== Heart mitochondrial proteome in 7-week-old heart-specific Lrpprc knockout versus control mice (Mus musculus) ==

Percoll-purified heart mitochondria from 7-week-old mice lacking LRPPRC in the heart were compared with those from age-matched floxed controls without Cre. LRPPRC binds and stabilises mitochondrial mRNAs with its partner SLIRP, so its loss reduces the synthesis of mtDNA-encoded respiratory chain subunits, in particular those of cytochrome c oxidase.

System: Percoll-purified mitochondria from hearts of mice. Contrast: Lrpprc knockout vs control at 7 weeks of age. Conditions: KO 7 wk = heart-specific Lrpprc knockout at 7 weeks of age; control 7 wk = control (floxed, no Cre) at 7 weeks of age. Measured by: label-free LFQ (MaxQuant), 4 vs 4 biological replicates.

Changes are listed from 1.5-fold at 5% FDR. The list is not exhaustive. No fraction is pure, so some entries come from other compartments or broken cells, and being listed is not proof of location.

Of 1020 proteins compared, 106 were higher and 115 lower in “KO 7 wk” than in “control 7 wk”.

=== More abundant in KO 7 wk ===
Aldh18a1 (Delta-1-pyrroline-5-carboxylate synthase)  730×, 4/4 agree
Pck2 (Phosphoenolpyruvate carboxykinase [GTP], mitochondrial)  49×, 4/4 agree
Gars1 (Glycine--tRNA ligase)  13×, 4/4 agree
Vcp (Transitional endoplasmic reticulum ATPase)  11×, 4/4 agree
Mthfd1l (Monofunctional C1-tetrahydrofolate synthase, mitochondrial)  11×, 4/4 agree
Cyb5r1 (NADH-cytochrome b5 reductase 1)  6.3×, 4/4 agree
Comtd1 (Catechol O-methyltransferase domain-containing protein 1)  5.6×, 4/4 agree
Aldh1l2 (Mitochondrial 10-formyltetrahydrofolate dehydrogenase)  3.4×, 4/4 agree
Htatip2 (Protein HTATIP2)  3.3×, 4/4 agree
Lonp1 (Lon protease homolog, mitochondrial)  3.1×, 4/4 agree
Afg3l1 (Mitochondrial inner membrane m-AAA protease component AFG3L1)  3×, 4/4 agree
Shmt2 (Serine hydroxymethyltransferase, mitochondrial)  2.9×, 4/4 agree
Mcu (Calcium uniporter protein, mitochondrial)  2.9×, 4/4 agree
Cbr2 (Carbonyl reductase [NADPH] 2)  2.8×, 4/4 agree
Hax1 (HCLS1-associated protein X-1)  2.7×, 4/4 agree
Stoml2 (Stomatin-like protein 2, mitochondrial)  2.7×, 4/4 agree
Mrps33 (Small ribosomal subunit protein mS33)  2.6×, 4/4 agree
Mrm3 (rRNA methyltransferase 3, mitochondrial)  2.5×, 3/3 agree
Mif (Macrophage migration inhibitory factor)  2.5×, 4/4 agree
Mrpl57 (Large ribosomal subunit protein mL63)  2.5×, 4/4 agree
Tfb1m (Dimethyladenosine transferase 1, mitochondrial)  2.5×, 4/4 agree
Dnajc15 (DnaJ homolog subfamily C member 15)  2.4×, 4/4 agree
Mrps24 (Small ribosomal subunit protein uS3m)  2.4×, 4/4 agree
Trnt1 (CCA tRNA nucleotidyltransferase 1, mitochondrial)  2.4×, 4/4 agree
Nif3l1 (NIF3-like protein 1)  2.4×, 4/4 agree
Cox15 (Heme A synthase COX15)  2.3×, 4/4 agree
Eef1a1 (Elongation factor 1-alpha 1)  2.3×, 4/4 agree
Spryd4 (SPRY domain-containing protein 4)  2.3×, 4/4 agree
Antkmt (Adenine nucleotide translocase lysine N-methyltransferase)  2.3×, 4/4 agree
Cox17 (Cytochrome c oxidase copper chaperone)  2.2×, 4/4 agree
Pisd (Phosphatidylserine decarboxylase proenzyme, mitochondrial)  2.2×, 4/4 agree
Hk2 (Hexokinase-2)  2.1×, 4/4 agree
Tmem14c (Transmembrane protein 14C)  2.1×, 4/4 agree
Diablo (Diablo IAP-binding mitochondrial protein)  2.1×, 4/4 agree
Gls (Glutaminase kidney isoform, mitochondrial)  2.1×, 4/4 agree
Lyrm2 (LYR motif-containing protein 2)  2.1×, 4/4 agree
Yars2 (Tyrosine--tRNA ligase, mitochondrial)  2×, 4/4 agree
Nln (Neurolysin, mitochondrial)  2×, 4/4 agree
Malsu1 (Mitochondrial assembly of ribosomal large subunit protein 1)  2×, 4/4 agree
Acot2/Acot1 (Acyl-coenzyme A thioesterase 2, mitochondrial)  2×, 4/4 agree
Mrps23 (Small ribosomal subunit protein mS23)  2×, 4/4 agree
Tspo (Translocator protein)  1.9×, 4/4 agree
Mrps9 (Small ribosomal subunit protein uS9m)  1.9×, 4/4 agree
Ptcd3 (Small ribosomal subunit protein mS39)  1.9×, 4/4 agree
Mettl17 (Ribosome assembly protein METTL17, mitochondrial)  1.9×, 4/4 agree
Mrps5 (Small ribosomal subunit protein uS5m)  1.9×, 4/4 agree
Mrps2 (Small ribosomal subunit protein uS2m)  1.9×, 4/4 agree
Mrpl27 (Large ribosomal subunit protein bL27m)  1.9×, 4/4 agree
Mrps6 (Small ribosomal subunit protein bS6m)  1.9×, 4/4 agree
Mrps18b (Small ribosomal subunit protein mS40)  1.8×, 4/4 agree
Mrps10 (Small ribosomal subunit protein uS10m)  1.8×, 4/4 agree
Tmem126b (Complex I assembly factor TMEM126B, mitochondrial)  1.8×, 4/4 agree
Hspa9 (Stress-70 protein, mitochondrial)  1.8×, 4/4 agree
Mrpl43 (Large ribosomal subunit protein mL43)  1.8×, 4/4 agree
Mrpl55 (Large ribosomal subunit protein mL55)  1.8×, 4/4 agree
Pgam5 (Serine/threonine-protein phosphatase PGAM5, mitochondrial)  1.8×, 4/4 agree
Tomm7 (Mitochondrial import receptor subunit TOM7 homolog)  1.8×, 4/4 agree
Mrps14 (Small ribosomal subunit protein uS14m)  1.8×, 4/4 agree
Mrps26 (Small ribosomal subunit protein mS26)  1.8×, 4/4 agree
Mrps34 (Small ribosomal subunit protein mS34)  1.8×, 4/4 agree
Bdh1 (D-beta-hydroxybutyrate dehydrogenase, mitochondrial)  1.8×, 4/4 agree
Acsf2 (Medium-chain acyl-CoA ligase ACSF2, mitochondrial)  1.7×, 4/4 agree
Dap3 (Small ribosomal subunit protein mS29)  1.7×, 4/4 agree
Mrps28 (Small ribosomal subunit protein bS1m)  1.7×, 4/4 agree
Chchd6 (MICOS complex subunit Mic25)  1.7×, 4/4 agree
Mrps22 (Small ribosomal subunit protein mS22)  1.7×, 4/4 agree
Rpl15 (Large ribosomal subunit protein eL15)  1.7×, 4/4 agree
Mrps15 (Small ribosomal subunit protein uS15m)  1.7×, 4/4 agree
Mrps21 (Small ribosomal subunit protein bS21m)  1.7×, 4/4 agree
Mrps27 (Small ribosomal subunit protein mS27)  1.7×, 4/4 agree
Mrps31 (Small ribosomal subunit protein mS31)  1.7×, 4/4 agree
Eral1 (GTPase Era, mitochondrial)  1.6×, 4/4 agree
Mrpl10 (Large ribosomal subunit protein uL10m)  1.6×, 4/4 agree
Mrps12 (Small ribosomal subunit protein uS12m)  1.6×, 4/4 agree
Cox7a2l (Cytochrome c oxidase subunit 7A2-like, mitochondrial)  1.6×, 4/4 agree
Nfu1 (NFU1 iron-sulfur cluster scaffold homolog, mitochondrial)  1.6×, 4/4 agree
Mrps25 (Small ribosomal subunit protein mS25)  1.6×, 4/4 agree
2310061I04Rik (RIKEN cDNA 2310061I04 gene)  1.6×, 4/4 agree
Mrps35 (Small ribosomal subunit protein mS35)  1.6×, 4/4 agree
Mrpl46 (Large ribosomal subunit protein mL46)  1.6×, 4/4 agree
Mrps16 (Small ribosomal subunit protein bS16m)  1.6×, 4/4 agree
Surf1 (Surfeit locus protein 1)  1.6×, 4/4 agree
Mrpl54 (Large ribosomal subunit protein mL54)  1.6×, 4/4 agree
Nars2 (Asparaginyl-tRNA synthetase)  1.6×, 4/4 agree
Mt-Cyb (Cytochrome b)  1.6×, 4/4 agree
Mrpl12 (Large ribosomal subunit protein bL12m)  1.6×, 4/4 agree
Gpt2 (Alanine aminotransferase 2)  1.6×, 4/4 agree
Mrps7 (Small ribosomal subunit protein uS7m)  1.6×, 4/4 agree
Mrpl16 (Large ribosomal subunit protein uL16m)  1.6×, 4/4 agree
Mrpl40 (Large ribosomal subunit protein mL40)  1.6×, 4/4 agree
Hk1 (Hexokinase-1)  1.5×, 4/4 agree
Mrpl24 (Large ribosomal subunit protein uL24m)  1.5×, 4/4 agree
Tstd3 (Thiosulfate sulfurtransferase/rhodanese-like domain-containing protein 3)  1.5×, 4/4 agree
Tmem126a (Transmembrane protein 126A)  1.5×, 4/4 agree
Mrpl53 (Large ribosomal subunit protein mL53)  1.5×, 4/4 agree
Mrps17 (Small ribosomal subunit protein uS17m)  1.5×, 4/4 agree
Ppia (Peptidyl-prolyl cis-trans isomerase A)  1.5×, 4/4 agree
Mrpl28 (Large ribosomal subunit protein bL28m)  1.5×, 4/4 agree
Mrpl11 (Large ribosomal subunit protein uL11m)  1.5×, 4/4 agree
Grsf1 (G-rich sequence factor 1)  1.5×, 4/4 agree
Mrps11 (Small ribosomal subunit protein uS11m)  1.5×, 4/4 agree

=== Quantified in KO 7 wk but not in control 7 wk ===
Mthfd2 (Bifunctional methylenetetrahydrofolate dehydrogenase/cyclohydrolase, mitochondrial)  4/4 replicates
Pycr2 (Pyrroline-5-carboxylate reductase 2)  4/4 replicates
Pycr1 (Pyrroline-5-carboxylate reductase 1, mitochondrial)  4/4 replicates
Rbfa (Putative ribosome-binding factor A, mitochondrial)  4/4 replicates
Mrs2 (Magnesium transporter MRS2 homolog, mitochondrial)  4/4 replicates

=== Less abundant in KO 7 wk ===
Lrpprc (Leucine-rich PPR motif-containing protein, mitochondrial)  360×, 4/4 agree
Slirp (SRA stem-loop-interacting RNA-binding protein, mitochondrial)  70×, 4/4 agree
Cox8b (Cytochrome c oxidase subunit 8B, mitochondrial)  4.8×, 4/4 agree
Actn2 (Alpha-actinin-2)  4.4×, 4/4 agree
Myoz2 (Myozenin-2)  3.8×, 3/3 agree
Atp5mj (ATP synthase F(0) complex subunit j, mitochondrial)  3.8×, 4/4 agree
Hspg2 (Basement membrane-specific heparan sulfate proteoglycan core protein)  3.7×, 4/4 agree
Cox7b (Cytochrome c oxidase subunit 7B, mitochondrial)  3.6×, 4/4 agree
Cox6c (Cytochrome c oxidase subunit 6C)  3.4×, 4/4 agree
Rnf213 (E3 ubiquitin-protein ligase RNF213)  3.3×, 4/4 agree
Myom1 (Myomesin-1)  3.3×, 3/3 agree
Cox6b1 (Cytochrome c oxidase subunit 6B1)  3.2×, 4/4 agree
Chchd2 (Coiled-coil-helix-coiled-coil-helix domain-containing protein 2)  3.1×, 4/4 agree
Cox7c (Cytochrome c oxidase subunit 7C, mitochondrial)  3×, 4/4 agree
Cox6a2 (Cytochrome c oxidase subunit 6A2, mitochondrial)  3×, 4/4 agree
Tnnc1 (Troponin C, slow skeletal and cardiac muscles)  2.9×, 3/3 agree
Cox4i1 (Cytochrome c oxidase subunit 4 isoform 1, mitochondrial)  2.9×, 4/4 agree
Mtatp6 (ATP synthase F(0) complex subunit a)  2.8×, 4/4 agree
Cox5b (Cytochrome c oxidase subunit 5B, mitochondrial)  2.8×, 4/4 agree
Mtco1 (Cytochrome c oxidase subunit 1)  2.7×, 4/4 agree
Ndufa4 (Cytochrome c oxidase subunit NDUFA4)  2.7×, 4/4 agree
Ryr2 (Ryanodine receptor 2)  2.6×, 4/4 agree
Mtco2 (Cytochrome c oxidase subunit 2)  2.6×, 4/4 agree
Coq3 (Ubiquinone biosynthesis O-methyltransferase, mitochondrial)  2.6×, 4/4 agree
Cox5a (Cytochrome c oxidase subunit 5A, mitochondrial)  2.6×, 4/4 agree
Coq8a (Atypical kinase COQ8A, mitochondrial)  2.5×, 4/4 agree
Coq6 (Ubiquinone biosynthesis monooxygenase COQ6, mitochondrial)  2.5×, 4/4 agree
Coq7 (NADPH-dependent 3-demethoxyubiquinone 3-hydroxylase, mitochondrial)  2.5×, 4/4 agree
Endog (Endonuclease G, mitochondrial)  2.5×, 4/4 agree
Cox7a2 (Cytochrome c oxidase subunit 7A2, mitochondrial)  2.4×, 4/4 agree
Acaa1a/Acaa1b (3-ketoacyl-CoA thiolase A, peroxisomal)  2.4×, 4/4 agree
Ndufc1 (NADH dehydrogenase [ubiquinone] 1 subunit C1, mitochondrial)  2.4×, 2/2 agree
H1-0 (Histone H1.0)  2.4×, 3/3 agree
Ndufb3 (NADH dehydrogenase [ubiquinone] 1 beta subcomplex subunit 3)  2.4×, 4/4 agree
Dsp (Desmoplakin)  2.3×, 4/4 agree
Rps18 (Small ribosomal subunit protein uS13)  2.3×, 2/2 agree
Ppm1k (Protein phosphatase Mn(2+)-dependent 1K)  2.3×, 4/4 agree
Alas1 (5-aminolevulinate synthase, non-specific, mitochondrial)  2.2×, 4/4 agree
Tnni3 (Troponin I, cardiac muscle)  2.2×, 4/4 agree
Ndufb4 (NADH dehydrogenase [ubiquinone] 1 beta subcomplex subunit 4)  2.2×, 4/4 agree
Atp5pd (ATP synthase peripheral stalk subunit d, mitochondrial)  2.2×, 4/4 agree
Ndufa1 (NADH dehydrogenase [ubiquinone] 1 alpha subcomplex subunit 1)  2.2×, 4/4 agree
Ndufa7 (NADH dehydrogenase [ubiquinone] 1 alpha subcomplex subunit 7)  2.1×, 4/4 agree
Ndufb7 (NADH dehydrogenase [ubiquinone] 1 beta subcomplex subunit 7)  2.1×, 4/4 agree
Casq2 (Calsequestrin-2)  2.1×, 4/4 agree
Ndufs6 (NADH dehydrogenase [ubiquinone] iron-sulfur protein 6, mitochondrial)  2.1×, 4/4 agree
Pdp2 ([Pyruvate dehydrogenase [acetyl-transferring]]-phosphatase 2, mitochondrial)  2.1×, 4/4 agree
Ndufb9 (NADH dehydrogenase [ubiquinone] 1 beta subcomplex subunit 9)  2.1×, 4/4 agree
Cma1 (Chymase)  2.1×, 4/4 agree
Ankef1 (Ankyrin repeat and EF-hand domain-containing protein 1)  2×, 2/2 agree
Actc1 (Actin, alpha cardiac muscle 1)  2×, 4/4 agree
Coq5 (2-methoxy-6-polyprenyl-1,4-benzoquinol methylase, mitochondrial)  2×, 4/4 agree
Ndufa12 (NADH dehydrogenase [ubiquinone] 1 alpha subcomplex subunit 12)  2×, 4/4 agree
Atp5pf (ATP synthase peripheral stalk subunit F6, mitochondrial)  2×, 4/4 agree
Atp5mk (ATP synthase F(0) complex subunit k, mitochondrial)  2×, 4/4 agree
Ndufa8 (NADH dehydrogenase [ubiquinone] 1 alpha subcomplex subunit 8)  1.9×, 4/4 agree
Cox7a1 (Cytochrome c oxidase subunit 7A1, mitochondrial)  1.9×, 4/4 agree
Ndufb10 (NADH dehydrogenase [ubiquinone] 1 beta subcomplex subunit 10)  1.9×, 4/4 agree
Ndufs5 (NADH dehydrogenase [ubiquinone] iron-sulfur protein 5)  1.9×, 4/4 agree
Spr (Sepiapterin reductase)  1.9×, 4/4 agree
Rtn4ip1 (NAD(P)H oxidoreductase RTN4IP1, mitochondrial)  1.9×, 4/4 agree
Ndufv2 (NADH dehydrogenase [ubiquinone] flavoprotein 2, mitochondrial)  1.9×, 4/4 agree
Atp5mg (ATP synthase F(0) complex subunit g, mitochondrial)  1.9×, 4/4 agree
Ndufs4 (NADH dehydrogenase [ubiquinone] iron-sulfur protein 4, mitochondrial)  1.9×, 4/4 agree
Ndufs1 (NADH-ubiquinone oxidoreductase 75 kDa subunit, mitochondrial)  1.9×, 4/4 agree
Ndufa13 (NADH dehydrogenase [ubiquinone] 1 alpha subcomplex subunit 13)  1.9×, 4/4 agree
Tbrg4 (FAST kinase domain-containing protein 4)  1.9×, 4/4 agree
Hba (Hemoglobin subunit alpha)  1.9×, 4/4 agree
Mfn1 (Mitofusin-1)  1.8×, 4/4 agree
Ndufa2 (NADH dehydrogenase [ubiquinone] 1 alpha subcomplex subunit 2)  1.8×, 4/4 agree
Ndufa6 (NADH dehydrogenase [ubiquinone] 1 alpha subcomplex subunit 6)  1.8×, 4/4 agree
Ndufv1 (NADH dehydrogenase [ubiquinone] flavoprotein 1, mitochondrial)  1.8×, 4/4 agree
Ndufb11 (NADH dehydrogenase [ubiquinone] 1 beta subcomplex subunit 11, mitochondrial)  1.8×, 4/4 agree
Mmut (Methylmalonyl-CoA mutase, mitochondrial)  1.8×, 4/4 agree
Pdia3 (Protein disulfide-isomerase A3)  1.8×, 4/4 agree
Ndufs2 (NADH dehydrogenase [ubiquinone] iron-sulfur protein 2, mitochondrial)  1.8×, 4/4 agree
Pdlim5 (PDZ and LIM domain protein 5)  1.8×, 4/4 agree
Ivd (Isovaleryl-CoA dehydrogenase, mitochondrial)  1.8×, 4/4 agree
Apoh (Beta-2-glycoprotein 1)  1.8×, 3/3 agree
Mcee (Methylmalonyl-CoA epimerase, mitochondrial)  1.8×, 4/4 agree
Ndufs8 (NADH dehydrogenase [ubiquinone] iron-sulfur protein 8, mitochondrial)  1.7×, 4/4 agree
Ndufb6 (NADH dehydrogenase [ubiquinone] 1 beta subcomplex subunit 6)  1.7×, 4/4 agree
Ndufa10 (NADH dehydrogenase [ubiquinone] 1 alpha subcomplex subunit 10, mitochondrial)  1.7×, 4/4 agree
Atp5me (ATP synthase F(0) complex subunit e, mitochondrial)  1.7×, 4/4 agree
Hbb-bs (Beta-globin)  1.7×, 4/4 agree
Ndufs7 (NADH dehydrogenase [ubiquinone] iron-sulfur protein 7, mitochondrial)  1.7×, 4/4 agree
Ndufb8 (NADH dehydrogenase [ubiquinone] 1 beta subcomplex subunit 8, mitochondrial)  1.7×, 4/4 agree
Echdc3 (Enoyl-CoA hydratase domain-containing protein 3, mitochondrial)  1.7×, 4/4 agree
mt-Nd2 (NADH-ubiquinone oxidoreductase chain 2)  1.7×, 4/4 agree
Scp2 (Sterol carrier protein 2)  1.6×, 4/4 agree
Ndufa5 (NADH dehydrogenase [ubiquinone] 1 alpha subcomplex subunit 5)  1.6×, 4/4 agree
Ndufs3 (NADH dehydrogenase [ubiquinone] iron-sulfur protein 3, mitochondrial)  1.6×, 4/4 agree
Mmaa (Methylmalonic aciduria type A homolog, mitochondrial)  1.6×, 4/4 agree
Ndufa9 (NADH dehydrogenase [ubiquinone] 1 alpha subcomplex subunit 9, mitochondrial)  1.6×, 4/4 agree
Atp5mf (ATP synthase F(0) complex subunit f, mitochondrial)  1.6×, 4/4 agree
Acsl1 (Long-chain-fatty-acid--CoA ligase 1)  1.6×, 4/4 agree
Gstk1 (Glutathione S-transferase kappa 1)  1.6×, 4/4 agree
Ech1 (Delta(3,5)-Delta(2,4)-dienoyl-CoA isomerase, mitochondrial)  1.6×, 4/4 agree
Ndufc2 (NADH dehydrogenase [ubiquinone] 1 subunit C2)  1.6×, 4/4 agree
Ndufab1 (Acyl carrier protein, mitochondrial)  1.6×, 4/4 agree
Mtatp8 (ATP synthase F(0) complex subunit 8)  1.6×, 4/4 agree
Ak4 (Adenylate kinase 4, mitochondrial)  1.6×, 4/4 agree
Mtnd5 (NADH-ubiquinone oxidoreductase chain 5)  1.6×, 4/4 agree
Akr1b10 (aldose reductase)  1.6×, 4/4 agree
Dglucy (D-glutamate cyclase, mitochondrial)  1.6×, 4/4 agree
Slc25a42 (Mitochondrial coenzyme A transporter SLC25A42)  1.5×, 4/4 agree
Dut (Deoxyuridine 5'-triphosphate nucleotidohydrolase)  1.5×, 4/4 agree
Kgd4 (Alpha-ketoglutarate dehydrogenase component 4)  1.5×, 4/4 agree
Aldh9a1 (4-trimethylaminobutyraldehyde dehydrogenase)  1.5×, 4/4 agree
Coq10a (Coenzyme Q-binding protein COQ10 homolog B, mitochondrial)  1.5×, 4/4 agree
Aldh4a1 (Delta-1-pyrroline-5-carboxylate dehydrogenase, mitochondrial)  1.5×, 4/4 agree
Aldh7a1 (Alpha-aminoadipic semialdehyde dehydrogenase)  1.5×, 4/4 agree
Ogdhl (2-oxoglutarate dehydrogenase-like, mitochondrial)  1.5×, 4/4 agree
Slc27a1 (Long-chain fatty acid transport protein 1)  1.5×, 4/4 agree
Cbr1 (Carbonyl reductase [NADPH] 1)  1.5×, 4/4 agree

Both mtDNA-encoded and nuclear-encoded cytochrome c oxidase subunits are lower in the knockout, as are the coenzyme Q biosynthesis enzymes Coq3, Coq6, Coq7 and Coq8a. Enzymes of the mitochondrial one-carbon pathway (Mthfd2, Mthfd1l, Shmt2, Aldh1l2) and of proline synthesis (Aldh18a1, Pycr1, Pycr2) are raised; the very large folds arise because these proteins are barely detected in controls. Sarcomeric proteins such as Actn2, Myoz2, Tnnc1 and Myom1 are carry-over from outside the mitochondria, so their lower levels may reflect preparation purity rather than biology.